## Hnrnpa2b1 (Heterogeneous nuclear ribonucleoproteins A2/B1) in Mus musculus (entries 1 to 208 of 625)

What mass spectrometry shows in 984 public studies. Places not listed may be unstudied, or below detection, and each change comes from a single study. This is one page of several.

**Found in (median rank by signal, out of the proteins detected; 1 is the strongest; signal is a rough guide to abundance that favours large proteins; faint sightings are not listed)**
inhibitory forebrain neurons  rank 6 of 3800 (1 study)
activated CD4+ T cells  rank 8 of 4600 (2 studies, 8 to 9)
spermatocytes  rank 11 of 7000 (1 study)
blood progenitor cells  rank 13 of 8300 (1 study)
induced regulatory T cells  rank 9 of 3800 (1 study)
hepatoma cells  rank 14 of 8600 (1 study)
MEF cells  rank 11 of 5100 (1 study)
forebrain excitatory neurons  rank 11 of 4700 (1 study)
dentate gyrus granule cell layer  rank 10 of 3700 (1 study)
pre-B cells  rank 10 of 3000 (2 studies, 3 to 16)
cortical GFP-negative cells  rank 11 of 3900 (2 studies, 6 to 16)
spleen B cells  rank 14 of 5900 (2 studies, 13 to 15)
kidney medullary cells  rank 13 of 4200 (1 study)
round spermatids  rank 17 of 6100 (2 studies, 12 to 22)
splenic marginal zone B cells  rank 16 of 4900 (1 study)
marginal zone B cells  rank 16 of 4900 (1 study)
cardiac outflow tract  rank 20 of 6200 (1 study)
pancreatic epithelial cells  rank 19 of 5400 (1 study)
orthotopic ovarian tumor  rank 8 of 930 (1 study)
neuroblastoma tumor  rank 24 of 8200 (2 studies, 19 to 29)
B cells  rank 21 of 6000 (3 studies, 14 to 210)
MutuDC cells  rank 22 of 6400 (1 study)
bone marrow pro/pre-B cells  rank 18 of 4200 (1 study)
pancreatic cancer cells  rank 24 of 7100 (1 study)
intestinal epithelial cells  rank 25 of 7300 (1 study)
EpH4 cells  rank 13 of 1800 (1 study)
neocortex  rank 22 of 5100 (1 study)
hippocampal CA pyramidal cell layer  rank 19 of 3800 (1 study)
leukemia stem cells  rank 24 of 6100 (2 studies, 24 to 25)
ovary  rank 26 of 6900 (2 studies, 25 to 28)
CD8+ T cells  rank 26 of 6500 (15 studies, middle half 22 to 38)
forearm bone  rank 26 of 6400 (1 study)
naive CD4+ T cells  rank 20 of 3500 (4 studies, 8 to 40)
activated B cells  rank 30 of 7800 (2 studies, 27 to 32)
bone marrow inflammatory monocytes  rank 28 of 6700 (1 study)
cortical neurons (Mus musculus with West Nile virus)  rank 24 of 4800 (1 study)
spleen T cells  rank 21 of 3300 (1 study)
anterior presomitic mesoderm  rank 32 of 7500 (1 study)
microglia  rank 28 of 5600 (10 studies, middle half 11 to 71)
posterior presomitic mesoderm  rank 33 of 7400 (1 study)
naive CD8+ T cells  rank 26 of 4700 (2 studies, 25 to 28)
E0771 cells  rank 30 of 6000 (1 study)
spinal cord stem cell cultures  rank 28 of 4900 (1 study)
hematopoietic stem cells  rank 16 of 1500 (3 studies, 11 to 30)
CD4+ T cells  rank 32 of 6100 (9 studies, middle half 20 to 43)
cerebral microvessels  rank 20 of 2300 (1 study)
Hoxb8 progenitor cells  rank 29 of 4800 (1 study)
pelvis  rank 33 of 6100 (1 study)
neural retina  rank 34 of 6200 (2 studies, 19 to 48)
somites  rank 37 of 7500 (1 study)
BMA3.1A7 cells  rank 32 of 5500 (1 study)
T-cell blasts  rank 28 of 4100 (1 study)
testis  rank 32 of 4800 (10 studies, middle half 25 to 45)
mIMCD-3 cells  rank 32 of 5100 (2 studies, 25 to 40)
retinal progenitor cells  rank 32 of 4700 (1 study)
Ba/F3 cells  rank 33 of 4900 (3 studies, 26 to 53)
Th17 cells  rank 32 of 4600 (2 studies, 24 to 41)
AML cells  rank 36 of 5600 (1 study)
head  rank 37 of 5800 (1 study)
intestinal organoids  rank 34 of 4600 (3 studies, 27 to 43)
thymus  rank 45 of 7800 (3 studies, 21 to 48)
Neuro-2a cells  rank 38 of 5200 (4 studies, 21 to 2900)
glomerular endothelial cells  rank 33 of 4000 (1 study)
lineage-negative bone marrow cells  rank 33 of 4000 (1 study)
splenic CD4+ T cells  rank 22 of 1700 (1 study)
lung tumor  rank 38 of 5000 (2 studies, 14 to 62)
mini-oocytes  rank 42 of 6000 (1 study)
CGR8 cells  rank 43 of 6000 (1 study)
muscle stem cells  rank 42 of 5900 (2 studies, 29 to 56)
immortalized bone marrow-derived macrophages  rank 37 of 4400 (5 studies, 13 to 50)
CLU177 cells  rank 36 of 4100 (1 study)
podocytes  rank 42 of 5500 (2 studies, 32 to 52)
preMegE bone marrow progenitors  rank 37 of 4200 (1 study)
natural killer cells  rank 38 of 4600 (2 studies, 26 to 51)
Pfa1 embryonic fibroblasts  rank 25 of 1900 (1 study)
MIN6 cells  rank 43 of 5600 (2 studies, 38 to 48)
γδT17 cells  rank 45 of 6100 (1 study)
cancer-associated fibroblasts  rank 43 of 5500 (1 study)
BV-2 cells  rank 45 of 6000 (5 studies, 10 to 140)
Y1 cells  rank 34 of 3400 (1 study)
cortical cultures  rank 30 of 2700 (2 studies, 20 to 41)
T cells  rank 42 of 5100 (4 studies, 13 to 76)
cortical neurons  rank 42 of 4900 (9 studies, middle half 32 to 51)
brain endothelial cells  rank 34 of 3100 (7 studies, 13 to 64)
mast cells  rank 50 of 6600 (1 study)
spleen  rank 48 of 6100 (13 studies, middle half 37 to 66)
splenic red pulp macrophages  rank 50 of 6400 (1 study)
pancreatic beta cells  rank 33 of 2700 (2 studies, 14 to 52)
calvaria  rank 43 of 4600 (1 study)
cytotoxic T cells  rank 52 of 6600 (5 studies, 39 to 61)
AML12 cells  rank 41 of 4100 (3 studies, 19 to 59)
activated splenocytes  rank 46 of 5000 (1 study)
spinal cord neural stem cells  rank 48 of 5400 (1 study)
pancreatic cancer organoids  rank 47 of 5100 (1 study)
glomeruli  rank 65 of 9700 (1 study)
sublingual gland  rank 41 of 3900 (1 study)
pancreatic islets  rank 49 of 5500 (7 studies, 25 to 84)
primary myoblasts  rank 47 of 5000 (2 studies, 26 to 68)
RAW264.7 cells  rank 41 of 3800 (6 studies, 23 to 61)
tail tendon  rank 32 of 2300 (1 study)
neural stem cells  rank 40 of 3600 (4 studies, 12 to 69)
bone marrow stromal cells  rank 19 of 800 (1 study)
cortical cultures (Mus musculus with Human alphaherpesvirus 1)  rank 43 of 4100 (1 study)
spermatogonia  rank 52 of 5900 (2 studies, 17 to 87)
neural progenitor cells  rank 33 of 2400 (3 studies, 8 to 65)
LM3 cells  rank 52 of 5800 (1 study)
lung adenocarcinoma cells  rank 51 of 5500 (1 study)
bone marrow monocytes  rank 44 of 4100 (1 study)
small cell lung cancer cells  rank 53 of 5700 (1 study)
colon crypt stem cells  rank 28 of 1600 (1 study)
embryonic fibroblasts  rank 50 of 4800 (26 studies, middle half 28 to 120)
skin fibroblasts  rank 53 of 5400 (1 study)
peritoneal exudate cells  rank 50 of 4700 (1 study)
lymph node T cells  rank 62 of 7000 (1 study)
dorsal root ganglion macrophages  rank 32 of 1900 (1 study)
kidney glomerulus  rank 70 of 8800 (1 study)
C2C12 cells  rank 58 of 6100 (2 studies, 49 to 68)
fibroblasts  rank 60 of 6400 (2 studies, 33 to 88)
large intestine  rank 65 of 7300 (1 study)
dorsal root ganglion  rank 68 of 7900 (3 studies, 59 to 180)
hippocampal neurons  rank 66 of 7300 (2 studies, 58 to 74)
cardiac endothelial cells  rank 36 of 2100 (1 study)
iKras PDAC cells  rank 56 of 5100 (1 study)
osteoclasts  rank 46 of 3400 (1 study)
Renca cells  rank 24 of 920 (1 study)
cochlea  rank 29 of 1300 (1 study)
IMG microglial cells  rank 72 of 7700 (2 studies, 62 to 82)
activated T cells  rank 39 of 2300 (1 study)
NSC-34 cells  rank 66 of 6300 (1 study)
MH22a cells  rank 66 of 6300 (1 study)
abscess interface (Mus musculus with Staphylococcus aureus)  rank 39 of 2200 (1 study)
macrophages  rank 62 of 5500 (2 studies, 48 to 76)
Paneth cells  rank 57 of 4600 (1 study)
small intestine epithelium  rank 55 of 4200 (2 studies, 49 to 61)
olfactory bulb  rank 51 of 3600 (3 studies, 39 to 76)
liver endothelial cells  rank 54 of 4100 (1 study)
retina  rank 47 of 3100 (15 studies, middle half 37 to 64)
blood basophils  rank 52 of 3700 (1 study)
colon (Mus musculus with Citrobacter rodentium)  rank 59 of 4700 (1 study)
fetal liver HSPCs  rank 53 of 3800 (1 study)
RIL-175 cells  rank 38 of 1900 (1 study)
kidney abscess (Mus musculus with Staphylococcus aureus)  rank 40 of 2100 (1 study)
mammary tumor cells  rank 46 of 2800 (2 studies, 25 to 67)
NIH-3T3 cells  rank 56 of 4100 (10 studies, middle half 43 to 74)
rod photoreceptors  rank 29 of 1100 (1 study)
femur  rank 55 of 3700 (2 studies, 28 to 82)
colon absorptive progenitor cells  rank 37 of 1600 (1 study)
lymph node fibroblastic reticular cells  rank 48 of 2800 (1 study)
Paneth cells (Mus musculus with Salmonella enterica)  rank 62 of 4600 (1 study)
preCFU-E bone marrow progenitors  rank 62 of 4400 (1 study)
mesangial cells  rank 55 of 3500 (1 study)
renal proximal tubule cells  rank 43 of 2000 (1 study)
N9 microglia  rank 76 of 6300 (1 study)
immortalized macrophages  rank 56 of 3400 (2 studies, 29 to 84)
primary neurons  rank 69 of 5000 (2 studies, 45 to 93)
peritoneal macrophages  rank 81 of 6800 (1 study)
hematopoietic progenitor cells  rank 80 of 6600 (1 study)
gastruloids  rank 70 of 5000 (1 study)
NCU10K cells  rank 60 of 3600 (1 study)
bone marrow neutrophils  rank 62 of 3700 (4 studies, 33 to 140)
spinal cord macrophages  rank 92 of 8400 (1 study)
cultured microglia  rank 85 of 7000 (1 study)
Pfa1 cells  rank 66 of 4100 (1 study)
bEnd.3 cells  rank 77 of 5300 (2 studies, 47 to 110)
lung tumor-derived cells  rank 45 of 1800 (1 study)
hippocampal graft (Homo sapiens with Mus musculus)  rank 93 of 7600 (1 study)
colon secretory progenitor cells  rank 36 of 1100 (1 study)
colon tuft cells  rank 31 of 830 (1 study)
embryonic stem cells  rank 76 of 4900 (26 studies, middle half 31 to 120)
gonadal white adipocytes  rank 96 of 7600 (1 study)
liver sinusoidal endothelial cells  rank 90 of 6500 (1 study)
colon  rank 65 of 3300 (12 studies, middle half 58 to 98)
cone photoreceptors  rank 38 of 1100 (1 study)
blood myeloid cells  rank 88 of 6000 (1 study)
distal colon  rank 88 of 6000 (1 study)
cecum  rank 74 of 4200 (1 study)
colon enterocytes  rank 45 of 1500 (1 study)
cortical thymic epithelial cells  rank 63 of 2900 (1 study)
calvarial osteoblasts  rank 82 of 4800 (1 study)
cortical projection neurons  rank 45 of 1400 (1 study)
intestine  rank 94 of 6000 (4 studies, 43 to 880)
cultured hippocampal neurons  rank 81 of 4400 (1 study)
glomerulus  rank 79 of 4200 (5 studies, 57 to 190)
stomach  rank 110 of 7700 (3 studies, 54 to 140)
colon epithelial cells  rank 84 of 4700 (5 studies, 50 to 170)
proximal colon  rank 97 of 5900 (1 study)
cortical astrocytes  rank 78 of 3900 (2 studies, 45 to 110)
Hoxb8-derived neutrophils  rank 80 of 3900 (1 study)
cerebellum  rank 78 of 3600 (11 studies, middle half 56 to 100)
subcutaneous white adipose tissue  rank 100 of 6100 (3 studies, 98 to 240)
colon epithelium (Mus musculus with Citrobacter rodentium)  rank 110 of 6300 (1 study)
paw skin  rank 110 of 6900 (2 studies, 100 to 120)
forebrain  rank 94 of 4700 (2 studies, 54 to 140)
hepatocytes  rank 87 of 3900 (5 studies, 54 to 610)
lung  rank 98 of 5000 (22 studies, middle half 76 to 160)
monocytic MDSCs  rank 60 of 1900 (1 study)
Hoxb8-FL cells  rank 73 of 2600 (1 study)
RAW264.7 cells (Mus musculus with Streptococcus suis)  rank 76 of 2800 (1 study)
tenocytes  rank 110 of 6200 (1 study)
bone marrow  rank 74 of 2600 (5 studies, 29 to 100)
visceral adipose tissue  rank 120 of 6300 (2 studies, 40 to 190)
epididymal white adipose tissue  rank 100 of 4800 (5 studies, 74 to 210)
gonadal adipose tissue  rank 120 of 6400 (1 study)
submandibular gland  rank 91 of 3900 (1 study)
suprachiasmatic nucleus  rank 57 of 1500 (1 study)
CT26 cells  rank 68 of 2100 (1 study)
small intestine  rank 110 of 5200 (3 studies, 47 to 120)
mixed forebrain culture  rank 86 of 3300 (1 study)